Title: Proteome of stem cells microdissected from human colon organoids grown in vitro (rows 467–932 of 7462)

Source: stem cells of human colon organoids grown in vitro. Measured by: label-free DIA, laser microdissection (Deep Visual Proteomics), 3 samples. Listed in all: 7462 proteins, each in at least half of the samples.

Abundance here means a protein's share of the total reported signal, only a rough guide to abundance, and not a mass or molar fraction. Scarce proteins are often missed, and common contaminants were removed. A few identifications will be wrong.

rank	gene name	name	abundance (ppm)
467	CSTB	Cystatin-B	350
468	RCC1	Regulator of chromosome condensation	350
469	RCC2	Protein RCC2	350
470	PSMD13	26S proteasome non-ATPase regulatory subunit 13	350
471	TXNDC5	Thioredoxin domain-containing protein 5	350
472	RANBP1	Ran-specific GTPase-activating protein	350
473	PPP2R1A	Serine/threonine-protein phosphatase 2A 65 kDa regulatory subunit A alpha isoform	350
474	DLAT	Dihydrolipoyllysine-residue acetyltransferase component of pyruvate dehydrogenase complex, mitochondrial	350
475	ACTG2	Actin, gamma-enteric smooth muscle	350
476	CAP1	Adenylyl cyclase-associated protein 1	350
477	SERBP1	SERPINE1 mRNA-binding protein 1	350
478	HNRNPH3	Heterogeneous nuclear ribonucleoprotein H3	350
479	ATP5MG	ATP synthase F(0) complex subunit g, mitochondrial	350
480	PFKP	ATP-dependent 6-phosphofructokinase, platelet type	350
481	TPM2	Tropomyosin beta chain	340
482	TMED10	Transmembrane emp24 domain-containing protein 10	340
483	SF3B2	Splicing factor 3B subunit 2	340
484	TALDO1	Transaldolase	340
485	POF1B	Protein POF1B	340
486	EIF4A3	Eukaryotic initiation factor 4A-III	340
487	PCBD1	Pterin-4-alpha-carbinolamine dehydratase	340
488	TCERG1	Transcription elongation regulator 1	340
489	COPB2	Coatomer subunit beta'	340
490	VTA1	Vacuolar protein sorting-associated protein VTA1 homolog	340
491	PSMD2	26S proteasome non-ATPase regulatory subunit 2	340
492	SLIRP	SRA stem-loop-interacting RNA-binding protein, mitochondrial	340
493	ESD	S-formylglutathione hydrolase	330
494	SLC25A1	Tricarboxylate transport protein, mitochondrial	330
495	VPS26A	Vacuolar protein sorting-associated protein 26A	330
496	HLA-A	HLA class I histocompatibility antigen, A alpha chain	330
497	HSD17B12	Very-long-chain 3-oxoacyl-CoA reductase	330
498	APEX1	DNA repair nuclease/redox regulator APEX1	330
499	NARS1	Asparagine--tRNA ligase, cytoplasmic	330
500	SEC24C	Protein transport protein Sec24C	330
501	RALY	RNA-binding protein Raly	330
502	LYZ	Lysozyme C	330
503	HNRNPUL2	Heterogeneous nuclear ribonucleoprotein U-like protein 2	330
504	NANS	N-acetylneuraminate-9-phosphate synthase	330
505	HSPA4	Heat shock 70 kDa protein 4	330
506	PTK7	Inactive tyrosine-protein kinase 7	330
507	RPL31	Large ribosomal subunit protein eL31	330
508	DLD	Dihydrolipoyl dehydrogenase, mitochondrial	330
509	LAMC1	Laminin subunit gamma-1	320
510	COX7A2	Cytochrome c oxidase subunit 7A2, mitochondrial	320
511	GLO1	Lactoylglutathione lyase	320
512	RPS21	Small ribosomal subunit protein eS21	320
513	RPLP1	Large ribosomal subunit protein P1	320
514	EIF2S1	Eukaryotic translation initiation factor 2 subunit 1	320
515	PSMC4	26S proteasome regulatory subunit 6B	320
516	PRMT1	Protein arginine N-methyltransferase 1	320
517	NEDD8	Ubiquitin-like protein NEDD8	320
518	ANP32B	Acidic leucine-rich nuclear phosphoprotein 32 family member B	320
519	CNN3	Calponin-3	320
520	EIF3A	Eukaryotic translation initiation factor 3 subunit A	320
521	SUMO2	Small ubiquitin-related modifier 2	320
522	NDUFS1	NADH-ubiquinone oxidoreductase 75 kDa subunit, mitochondrial	320
523	RAD23B	UV excision repair protein RAD23 homolog B	320
524	RAB10	Ras-related protein Rab-10	320
525	RTCB	RNA-splicing ligase RtcB homolog	320
526	ARHGDIA	Rho GDP-dissociation inhibitor 1	320
527	CSE1L	Exportin-2	320
528	ATP1B1	Sodium/potassium-transporting ATPase subunit beta-1	320
529	PGRMC1	Membrane-associated progesterone receptor component 1	320
530	NDUFC2	NADH dehydrogenase [ubiquinone] 1 subunit C2	320
531	LONP1	Lon protease homolog, mitochondrial	310
532	CDHR3	Cadherin-related family member 3	310
533	UBA1	Ubiquitin-like modifier-activating enzyme 1	310
534	LMAN1	Protein ERGIC-53	310
535	CTNND1	Catenin delta-1	310
536	EIF6	Eukaryotic translation initiation factor 6	310
537	PREP	Prolyl endopeptidase	310
538	RPS24	Small ribosomal subunit protein eS24	310
539	CD44	CD44 antigen	310
540	SRRT	Serrate RNA effector molecule homolog	310
541	NAMPT	Nicotinamide phosphoribosyltransferase	310
542	SCO1	Protein SCO1 homolog, mitochondrial	310
543	TPM1	Tropomyosin alpha-1 chain	310
544	DDX1	ATP-dependent RNA helicase DDX1	310
545	CPSF6	Cleavage and polyadenylation specificity factor subunit 6	310
546	SNRPD1	Small nuclear ribonucleoprotein Sm D1	310
547	SELENBP1	Methanethiol oxidase	310
548	IARS1	Isoleucine--tRNA ligase, cytoplasmic	310
549	CBR1	Carbonyl reductase [NADPH] 1	310
550	HNRNPA0	Heterogeneous nuclear ribonucleoprotein A0	300
551	SNRPGP15/SNRPG	Putative small nuclear ribonucleoprotein G-like protein 15	300
552	NAP1L4	Nucleosome assembly protein 1-like 4	300
553	STOML2	Stomatin-like protein 2, mitochondrial	300
554	GLUD1	Glutamate dehydrogenase 1, mitochondrial	300
555	RAB7A	Ras-related protein Rab-7a	300
556	FDFT1	Squalene synthase	300
557	FCGR1A	High affinity immunoglobulin gamma Fc receptor I	300
558	SSBP1	Single-stranded DNA-binding protein, mitochondrial	300
559	LAP3	Cytosol aminopeptidase	300
560	VARS1	Valine--tRNA ligase	300
561	EIF3C	Eukaryotic translation initiation factor 3 subunit C	300
562	RUVBL2	RuvB-like 2	300
563	RHOA	Transforming protein RhoA	300
564	PSPC1	Paraspeckle component 1	300
565	RSL1D1	Ribosomal L1 domain-containing protein 1	300
566	CAND1	Cullin-associated NEDD8-dissociated protein 1	300
567	PDAP1	28 kDa heat- and acid-stable phosphoprotein	300
568	DDAH1	N(G),N(G)-dimethylarginine dimethylaminohydrolase 1	300
569	HDHD5	Haloacid dehalogenase-like hydrolase domain-containing 5	300
570	EBP	3-beta-hydroxysteroid-Delta(8),Delta(7)-isomerase	300
571	TMSB10	Thymosin beta-10	300
572	MAPRE1	Microtubule-associated protein RP/EB family member 1	300
573	SMC4	Structural maintenance of chromosomes protein 4	290
574	SSB	Lupus La protein	290
575	PAPSS2	Bifunctional 3'-phosphoadenosine 5'-phosphosulfate synthase 2	290
576	API5	Apoptosis inhibitor 5	290
577	PSMD11	26S proteasome non-ATPase regulatory subunit 11	290
578	STT3A	Dolichyl-diphosphooligosaccharide--protein glycosyltransferase subunit STT3A	290
579	PKP3	Plakophilin-3	290
580	UQCRC2	Cytochrome b-c1 complex subunit 2, mitochondrial	290
581	RPL10	Large ribosomal subunit protein uL16	290
582	GATD3	Glutamine amidotransferase-like class 1 domain-containing protein 3, mitochondrial	290
583	ETHE1	Persulfide dioxygenase ETHE1, mitochondrial	290
584	SF3B1	Splicing factor 3B subunit 1	290
585	SARNP	SAP domain-containing ribonucleoprotein	290
586	EIF3E	Eukaryotic translation initiation factor 3 subunit E	290
587	POR	NADPH--cytochrome P450 reductase	290
588	SNRPE	Small nuclear ribonucleoprotein E	290
589	GMPS	GMP synthase [glutamine-hydrolyzing]	290
590	MAPK1	Mitogen-activated protein kinase 1	290
591	ACOT7	Cytosolic acyl coenzyme A thioester hydrolase	290
592	RUVBL1	RuvB-like 1	280
593	PFKL	ATP-dependent 6-phosphofructokinase, liver type	280
594	PSMC5	26S proteasome regulatory subunit 8	280
595	ST13	Hsc70-interacting protein	280
596	DDX21	Nucleolar RNA helicase 2	280
597	VPS35	Vacuolar protein sorting-associated protein 35	280
598	DHX15	ATP-dependent RNA helicase DHX15	280
599	EIF3D	Eukaryotic translation initiation factor 3 subunit D	280
600	CAPN1	Calpain-1 catalytic subunit	280
601	S100A14	Protein S100-A14	280
602	OGDH	2-oxoglutarate dehydrogenase complex component E1	280
603	THRAP3	Thyroid hormone receptor-associated protein 3	280
604	PRPF8	Pre-mRNA-processing-splicing factor 8	280
605	SSR4	Translocon-associated protein subunit delta	280
606	ACAT1	Acetyl-CoA acetyltransferase, mitochondrial	280
607	PSMA6	Proteasome subunit alpha type-6	280
608	DARS1	Aspartate--tRNA ligase, cytoplasmic	280
609	DDB1	DNA damage-binding protein 1	280
610	PSME2	Proteasome activator complex subunit 2	280
611	PCK2	Phosphoenolpyruvate carboxykinase [GTP], mitochondrial	280
612	AQP5	Aquaporin-5	280
613	RNPEP	Aminopeptidase B	280
614	CAD	Multifunctional protein CAD	280
615	LAD1	Ladinin-1	280
616	NUDC	Nuclear migration protein nudC	280
617	CHCHD3	MICOS complex subunit MIC19	270
618	RAB8A	Ras-related protein Rab-8A	270
619	ITGB4	Integrin beta-4	270
620	ANXA4	Annexin A4	270
621	NOP56	Nucleolar protein 56	270
622	PRPF19	Pre-mRNA-processing factor 19	270
623	SUPT5H	Transcription elongation factor SPT5	270
624	NDUFA4	Cytochrome c oxidase subunit NDUFA4	270
625	DSC2	Desmocollin-2	270
626	COPG1	Coatomer subunit gamma-1	270
627	CA9	Carbonic anhydrase 9	270
628	SNRPA1	U2 small nuclear ribonucleoprotein A'	270
629	RTN4	Reticulon-4	270
630	AKR1D1	Aldo-keto reductase family 1 member D1	270
631	RBM8A	RNA-binding protein 8A	270
632	ATP5PF	ATP synthase peripheral stalk subunit F6, mitochondrial	260
633	ANXA3	Annexin A3	260
634	ATP5MF	ATP synthase F(0) complex subunit f, mitochondrial	260
635	EFHD2	EF-hand domain-containing protein D2	260
636	ANP32A	Acidic leucine-rich nuclear phosphoprotein 32 family member A	260
637	RPS19	Small ribosomal subunit protein eS19	260
638	QARS1	Glutamine--tRNA ligase	260
639	PCNA	Proliferating cell nuclear antigen	260
640	PRKCSH	Glucosidase 2 subunit beta	260
641	SRP14	Signal recognition particle 14 kDa protein	260
642	GART	Trifunctional purine biosynthetic protein adenosine-3	260
643	EIF3B	Eukaryotic translation initiation factor 3 subunit B	260
644	PDCD4	Programmed cell death protein 4	260
645	VAPA	Vesicle-associated membrane protein-associated protein A	260
646	PSMC6	26S proteasome regulatory subunit 10B	260
647	NIPSNAP1	Protein NipSnap homolog 1	260
648	PSMB4	Proteasome subunit beta type-4	260
649	MARS1	Methionine--tRNA ligase, cytoplasmic	260
650	FAU	Ubiquitin-like FUBI-ribosomal protein eS30 fusion protein	260
651	DEK	Protein DEK	260
652	MCM6	DNA replication licensing factor MCM6	260
653	ATP2A2	Sarcoplasmic/endoplasmic reticulum calcium ATPase 2	260
654	FAM98B	Protein FAM98B	260
655	PRDX4	Peroxiredoxin-4	260
656	POLD1	DNA polymerase delta catalytic subunit	260
657	PSMC2	26S proteasome regulatory subunit 7	250
658	SLC3A2	Amino acid transporter heavy chain SLC3A2	250
659	CA1	Carbonic anhydrase 1	250
660	COPB1	Coatomer subunit beta	250
661	TOMM20	Mitochondrial import receptor subunit TOM20 homolog	250
662	EML4	Echinoderm microtubule-associated protein-like 4	250
663	CLTA	Clathrin light chain A	250
664	GLRX3	Glutaredoxin-3	250
665	NOLC1	Nucleolar and coiled-body phosphoprotein 1	250
666	ECHS1	Enoyl-CoA hydratase, mitochondrial	250
667	EIF2B1	Translation initiation factor eIF2B subunit alpha	250
668	SSRP1	FACT complex subunit SSRP1	250
669	HDLBP	Vigilin	250
670	RAB6A	Ras-related protein Rab-6A	250
671	MYO1D	Unconventional myosin-Id	250
672	PSMD14	26S proteasome non-ATPase regulatory subunit 14	250
673	SF3B3	Splicing factor 3B subunit 3	250
674	HYOU1	Hypoxia up-regulated protein 1	250
675	PSMD1	26S proteasome non-ATPase regulatory subunit 1	250
676	PSMC3	26S proteasome regulatory subunit 6A	250
677	EPPK1	Epiplakin	250
678	RARS1	Arginine--tRNA ligase, cytoplasmic	250
679	PSMA3	Proteasome subunit alpha type-3	250
680	SULT1A1	Sulfotransferase 1A1	250
681	MAT2A	S-adenosylmethionine synthase isoform type-2	250
682	TXNRD1	Thioredoxin reductase 1, cytoplasmic	250
683	U2AF2	Splicing factor U2AF 65 kDa subunit	250
684	LSM3	U6 snRNA-associated Sm-like protein LSm3	250
685	HP1BP3	Heterochromatin protein 1-binding protein 3	250
686	SEC61A1	Protein transport protein Sec61 subunit alpha isoform 1	250
687	DSTN	Destrin	240
688	UQCRQ	Cytochrome b-c1 complex subunit 8	240
689	RBM39	RNA-binding protein 39	240
690	FXR1	RNA-binding protein FXR1	240
691	HNRNPUL1	Heterogeneous nuclear ribonucleoprotein U-like protein 1	240
692	LIMA1	LIM domain and actin-binding protein 1	240
693	AIFM1	Apoptosis-inducing factor 1, mitochondrial	240
694	TJP2	Tight junction protein 2	240
695	H2AX	Histone H2AX	240
696	TECR	Very-long-chain enoyl-CoA reductase	240
697	RPL21	Large ribosomal subunit protein eL21	240
698	SDHB	Succinate dehydrogenase [ubiquinone] iron-sulfur subunit, mitochondrial	240
699	TARDBP	TAR DNA-binding protein 43	240
700	SEC61B	Protein transport protein Sec61 subunit beta	240
701	ABHD11	sn-1-specific diacylglycerol lipase ABHD11	240
702	NDRG1	Protein NDRG1	240
703	BANF1	Barrier-to-autointegration factor	240
704	TRAF3IP1	TRAF3-interacting protein 1	240
705	DAD1	Dolichyl-diphosphooligosaccharide--protein glycosyltransferase subunit DAD1	240
706	NDUFA9	NADH dehydrogenase [ubiquinone] 1 alpha subcomplex subunit 9, mitochondrial	240
707	PDCD6	Programmed cell death protein 6	240
708	APC2	Adenomatous polyposis coli protein 2	240
709	HDAC1	Histone deacetylase 1	240
710	ERP44	Endoplasmic reticulum resident protein 44	240
711	CBX3	Chromobox protein homolog 3	240
712	EIF4A2	Eukaryotic initiation factor 4A-II	230
713	ACTR1A	Alpha-centractin	230
714	NUP93	Nuclear pore complex protein Nup93	230
715	MARCKS	Myristoylated alanine-rich C-kinase substrate	230
716	IARS2	Isoleucine--tRNA ligase, mitochondrial	230
717	ANXA5	Annexin A5	230
718	SARS2	Serine--tRNA ligase, mitochondrial	230
719	ECH1	Delta(3,5)-Delta(2,4)-dienoyl-CoA isomerase, mitochondrial	230
720	NDUFB11	NADH dehydrogenase [ubiquinone] 1 beta subcomplex subunit 11, mitochondrial	230
721	PSMD7	26S proteasome non-ATPase regulatory subunit 7	230
722	ITGB1	Integrin beta-1	230
723	CAPNS1	Calpain small subunit 1	230
724	ITGB6	Integrin beta-6	230
725	PRMT5	Protein arginine N-methyltransferase 5	230
726	EIF4E	Eukaryotic translation initiation factor 4E	230
727	SLC25A24	Mitochondrial adenyl nucleotide antiporter SLC25A24	230
728	KIF5B	Kinesin-1 heavy chain	230
729	RNH1	Ribonuclease inhibitor	230
730	LSM8	U6 snRNA-associated Sm-like protein LSm8	230
731	CAPZA2	F-actin-capping protein subunit alpha-2	230
732	HMGCS1	Hydroxymethylglutaryl-CoA synthase, cytoplasmic	230
733	TMED4	Transmembrane emp24 domain-containing protein 4	230
734	SERPINB6	Serpin B6	230
735	SNRNP200	U5 small nuclear ribonucleoprotein 200 kDa helicase	230
736	CORO1B	Coronin-1B	230
737	BUB3	Mitotic checkpoint protein BUB3	230
738	NOP58	Nucleolar protein 58	230
739	TLN1	Talin-1	230
740	AKR1A1	Aldo-keto reductase family 1 member A1	230
741	ACSL5	Long-chain-fatty-acid--CoA ligase 5	220
742	SARS1	Serine--tRNA ligase, cytoplasmic	220
743	GPHN	Gephyrin	220
744	MPST	3-mercaptopyruvate sulfurtransferase	220
745	NDUFV2	NADH dehydrogenase [ubiquinone] flavoprotein 2, mitochondrial	220
746	PPP2CA	Serine/threonine-protein phosphatase 2A catalytic subunit alpha isoform	220
747	TMEM109	Voltage-gated monoatomic cation channel TMEM109	220
748	SF3A1	Splicing factor 3A subunit 1	220
749	LAMTOR4	Ragulator complex protein LAMTOR4	220
750	SMAP1	Stromal membrane-associated protein 1	220
751	CDC42BPA	Serine/threonine-protein kinase MRCK alpha	220
752	ACADM	Medium-chain specific acyl-CoA dehydrogenase, mitochondrial	220
753	MUC2	Mucin-2	220
754	RCN1	Reticulocalbin-1	220
755	ATP6V1A	V-type proton ATPase catalytic subunit A	220
756	GCN1	Stalled ribosome sensor GCN1	220
757	CDK1	Cyclin-dependent kinase 1	220
758	CPNE3	Copine-3	220
759	SUCLG1	Succinate--CoA ligase [ADP/GDP-forming] subunit alpha, mitochondrial	220
760	FAT3	Protocadherin Fat 3	220
761	BCLAF1	Bcl-2-associated transcription factor 1	220
762	LAMA1	Laminin subunit alpha-1	220
763	LARS1	Leucine--tRNA ligase, cytoplasmic	220
764	TMA7	Translation machinery-associated protein 7	220
765	TOMM40	Mitochondrial import receptor subunit TOM40 homolog	220
766	TMX1	Thioredoxin-related transmembrane protein 1	220
767	TIAL1	Nucleolysin TIAR	220
768	CYCS	Cytochrome c	220
769	FKBP1A	Peptidyl-prolyl cis-trans isomerase FKBP1A	220
770	EIF2S2	Eukaryotic translation initiation factor 2 subunit 2	220
771	ABHD14B	Putative protein-lysine deacylase ABHD14B	220
772	OTUB1	Ubiquitin thioesterase OTUB1	220
773	AP1B1	AP-1 complex subunit beta-1	220
774	FSCN1	Fascin	220
775	PSMA2	Proteasome subunit alpha type-2	220
776	RPL38	Large ribosomal subunit protein eL38	220
777	FKBP3	Peptidyl-prolyl cis-trans isomerase FKBP3	220
778	FEN1	Flap endonuclease 1	220
779	ANXA7	Annexin A7	220
780	TANGO2	Transport and Golgi organization protein 2 homolog	210
781	FKBP4	Peptidyl-prolyl cis-trans isomerase FKBP4	210
782	EPCAM	Epithelial cell adhesion molecule	210
783	STARD10	START domain-containing protein 10	210
784	ALDH9A1	4-trimethylaminobutyraldehyde dehydrogenase	210
785	TGM2	Protein-glutamine gamma-glutamyltransferase 2	210
786	THADA	tRNA (32-2'-O)-methyltransferase regulator THADA	210
787	EIF2S3	Eukaryotic translation initiation factor 2 subunit 3	210
788	DNAJB1	DnaJ homolog subfamily B member 1	210
789	EIF5	Eukaryotic translation initiation factor 5	210
790	AK4	Adenylate kinase 4, mitochondrial	210
791	CDC37	Hsp90 co-chaperone Cdc37	210
792	RAP1B	Ras-related protein Rap-1b	210
793	PPA2	Inorganic pyrophosphatase 2, mitochondrial	210
794	HK1	Hexokinase-1	210
795	GSPT1	Eukaryotic peptide chain release factor GTP-binding subunit ERF3A	210
796	PUF60	Poly(U)-binding-splicing factor PUF60	210
797	LRRC47	Leucine-rich repeat-containing protein 47	210
798	CHMP4B	Charged multivesicular body protein 4b	210
799	SUPT16H	FACT complex subunit SPT16	210
800	RNPS1	RNA-binding protein with serine-rich domain 1	210
801	PSMB2	Proteasome subunit beta type-2	210
802	DBI	Acyl-CoA-binding protein	210
803	UGP2	UTP--glucose-1-phosphate uridylyltransferase	210
804	CNP	2',3'-cyclic-nucleotide 3'-phosphodiesterase	210
805	BOLA2	BolA-like protein 2	210
806	CLDN3	Claudin-3	210
807	YWHAH	14-3-3 protein eta	210
808	MCM4	DNA replication licensing factor MCM4	210
809	ZC3HAV1L	Zinc finger CCCH-type antiviral protein 1-like	210
810	DCTN2	Dynactin subunit 2	210
811	DTYMK	Thymidylate kinase	210
812	CIRBP	Cold-inducible RNA-binding protein	210
813	CDC42	Cell division control protein 42 homolog	200
814	DYNLL2	Dynein light chain 2, cytoplasmic	200
815	PAFAH1B3	Platelet-activating factor acetylhydrolase IB subunit alpha1	200
816	PNPT1	Polyribonucleotide nucleotidyltransferase 1, mitochondrial	200
817	PDXDC1	Pyridoxal-dependent decarboxylase domain-containing protein 1	200
818	EIF3L	Eukaryotic translation initiation factor 3 subunit L	200
819	TARS1	Threonine--tRNA ligase 1, cytoplasmic	200
820	PPP1CA	Serine/threonine-protein phosphatase PP1-alpha catalytic subunit	200
821	CORO1C	Coronin-1C	200
822	AHSA1	Activator of 90 kDa heat shock protein ATPase homolog 1	200
823	GSR	Glutathione reductase, mitochondrial	200
824	ARPC1B	Actin-related protein 2/3 complex subunit 1B	200
825	NUDT21	Cleavage and polyadenylation specificity factor subunit 5	200
826	NUMA1	Nuclear mitotic apparatus protein 1	200
827	EIF3I	Eukaryotic translation initiation factor 3 subunit I	200
828	ATP5ME	ATP synthase F(0) complex subunit e, mitochondrial	200
829	EIF3G	Eukaryotic translation initiation factor 3 subunit G	200
830	CDV3	Protein CDV3 homolog	200
831	SEPTIN2	Septin-2	200
832	NAP1L1	Nucleosome assembly protein 1-like 1	200
833	CCAR2	Cell cycle and apoptosis regulator protein 2	200
834	CACYBP	Calcyclin-binding protein	200
835	THEM6	Protein THEM6	200
836	EIF3F	Eukaryotic translation initiation factor 3 subunit F	200
837	USP14	Ubiquitin carboxyl-terminal hydrolase 14	200
838	PSMD3	26S proteasome non-ATPase regulatory subunit 3	200
839	JPT2	Jupiter microtubule associated homolog 2	200
840	ZYX	Zyxin	200
841	SUCLG2	Succinate--CoA ligase [GDP-forming] subunit beta, mitochondrial	200
842	PPM1G	Protein phosphatase 1G	200
843	SF1	Splicing factor 1	200
844	OLA1	Obg-like ATPase 1	200
845	PRKAR2A	cAMP-dependent protein kinase type II-alpha regulatory subunit	200
846	NDUFV1	NADH dehydrogenase [ubiquinone] flavoprotein 1, mitochondrial	200
847	ARCN1	Coatomer subunit delta	200
848	CMBL	Carboxymethylenebutenolidase homolog	200
849	NAA15	N-alpha-acetyltransferase 15, NatA auxiliary subunit	200
850	GSTO1	Glutathione S-transferase omega-1	190
851	LANCL1	Glutathione S-transferase LANCL1	190
852	KARS1	Lysine--tRNA ligase	190
853	CCT6B	T-complex protein 1 subunit zeta-2	190
854	PGAM5	Serine/threonine-protein phosphatase PGAM5, mitochondrial	190
855	GSTK1	Glutathione S-transferase kappa 1	190
856	RBBP4	Histone-binding protein RBBP4	190
857	PGAM1	Phosphoglycerate mutase 1	190
858	NID1	Nidogen-1	190
859	XRN2	5'-3' exoribonuclease 2	190
860	MRPS27	Small ribosomal subunit protein mS27	190
861	MYO1B	Unconventional myosin-Ib	190
862	CSTF2	Cleavage stimulation factor subunit 2	190
863	RPS28	Small ribosomal subunit protein eS28	190
864	GNAI3	Guanine nucleotide-binding protein G(i) subunit alpha-3	190
865	ATP6V1B2	V-type proton ATPase subunit B, brain isoform	190
866	MESD	LRP chaperone MESD	190
867	MRPL12	Large ribosomal subunit protein bL12m	190
868	CSDE1	Cold shock domain-containing protein E1	190
869	LIN7C	Protein lin-7 homolog C	190
870	RPS27L	Ribosomal protein eS27-like	190
871	AARS1	Alanine--tRNA ligase, cytoplasmic	190
872	PDHB	Pyruvate dehydrogenase E1 component subunit beta, mitochondrial	190
873	LPP	Lipoma-preferred partner	190
874	HSPG2	Basement membrane-specific heparan sulfate proteoglycan core protein	190
875	UBE2V2	Ubiquitin-conjugating enzyme E2 variant 2	190
876	NSF	Vesicle-fusing ATPase	190
877	YARS1	Tyrosine--tRNA ligase, cytoplasmic	190
878	FAM162A	Protein FAM162A	190
879	EIF3K	Eukaryotic translation initiation factor 3 subunit K	190
880	HMGB3	High mobility group protein B3	190
881	RPL36AL	Ribosomal protein eL42-like	190
882	MOGS	Mannosyl-oligosaccharide glucosidase	190
883	UGT1A6	UDP-glucuronosyltransferase 1A6	190
884	FARSB	Phenylalanine--tRNA ligase beta subunit	190
885	NDUFB10	NADH dehydrogenase [ubiquinone] 1 beta subcomplex subunit 10	190
886	ECI1	Enoyl-CoA delta isomerase 1, mitochondrial	190
887	PSME3	Proteasome activator complex subunit 3	190
888	ARF5	ADP-ribosylation factor 5	190
889	BZW1	eIF5-mimic protein 2	190
890	SLC25A6	ADP/ATP translocase 3	190
891	SEPTIN9	Septin-9	190
892	SEC22B	Vesicle-trafficking protein SEC22b	190
893	ECHDC1	Ethylmalonyl-CoA decarboxylase	190
894	TPR	Nucleoprotein TPR	190
895	TMEM97	Sigma intracellular receptor 2	180
896	F10	Coagulation factor X	180
897	NUCKS1	Nuclear ubiquitous casein and cyclin-dependent kinase substrate 1	180
898	PAFAH1B2	Platelet-activating factor acetylhydrolase IB subunit alpha2	180
899	SCP2	Sterol carrier protein 2	180
900	PSMB7	Proteasome subunit beta type-7	180
901	PSMD4	26S proteasome non-ATPase regulatory subunit 4	180
902	MRPS34	Small ribosomal subunit protein mS34	180
903	GSS	Glutathione synthetase	180
904	PGM1	Phosphoglucomutase-1	180
905	HSPH1	Heat shock protein 105 kDa	180
906	DYNC1I2	Cytoplasmic dynein 1 intermediate chain 2	180
907	PACSIN2	Protein kinase C and casein kinase substrate in neurons protein 2	180
908	SURF4	Surfeit locus protein 4	180
909	NIBAN2	Protein Niban 2	180
910	WDR77	Methylosome protein WDR77	180
911	FTH1	Ferritin heavy chain	180
912	TMED2	Transmembrane emp24 domain-containing protein 2	180
913	CTBP1	C-terminal-binding protein 1	180
914	FMC1	Protein FMC1 homolog	180
915	AHCYL1	S-adenosylhomocysteine hydrolase-like protein 1	180
916	LRBA	Lipopolysaccharide-responsive and beige-like anchor protein	180
917	BRI3BP	BRI3-binding protein	180
918	RBM25	RNA-binding protein 25	180
919	LLGL2	LLGL scribble cell polarity complex component 2	180
920	ME2	NAD-dependent malic enzyme, mitochondrial	180
921	SNRNP40	U5 small nuclear ribonucleoprotein 40 kDa protein	180
922	STT3B	Dolichyl-diphosphooligosaccharide--protein glycosyltransferase subunit STT3B	180
923	ESRP1	Epithelial splicing regulatory protein 1	180
924	CPT1A	Carnitine O-palmitoyltransferase 1, liver isoform	180
925	HPRT1	Hypoxanthine-guanine phosphoribosyltransferase	180
926	TP53BP1	TP53-binding protein 1	180
927	SPCS2	Signal peptidase complex subunit 2	180
928	RAB2A	Ras-related protein Rab-2A	180
929	ERO1A	ERO1-like protein alpha	170
930	MTDH	Protein LYRIC	170
931	TOR4A	Torsin-4A	170
932	LGALS9	Galectin-9	170